Ovis aries JEQ12_014353 IF rod domain-containing protein

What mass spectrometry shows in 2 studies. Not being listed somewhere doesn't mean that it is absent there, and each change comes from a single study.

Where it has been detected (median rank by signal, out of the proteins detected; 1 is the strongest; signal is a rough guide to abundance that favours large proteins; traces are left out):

- liver  #2500 of 4800 (1 study)

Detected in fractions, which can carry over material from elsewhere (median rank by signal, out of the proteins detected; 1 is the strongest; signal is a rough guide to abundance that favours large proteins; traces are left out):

- amniotic epithelial cells, microvesicle-depleted culture medium  #58 of 2100 (1 study)
- amniotic epithelial cells, culture medium  #110 of 2400 (1 study)